**RHTO_01473 (DNA helicase) in Rhodotorula toruloides**

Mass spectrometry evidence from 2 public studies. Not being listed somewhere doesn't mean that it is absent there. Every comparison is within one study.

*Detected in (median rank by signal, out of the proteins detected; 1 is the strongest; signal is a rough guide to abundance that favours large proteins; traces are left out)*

- cultured cells: #1900 of 2800 (1 study)

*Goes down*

- 120 h stationary phase vs 48 h exponential phase, in Rhodotorula toruloides cells grown on xylose in batch bioreactors: 2.8× (n=3)
- 168 h late stationary phase vs 48 h exponential phase, in Rhodotorula toruloides cells grown on xylose in batch bioreactors: 5.2× (n=3)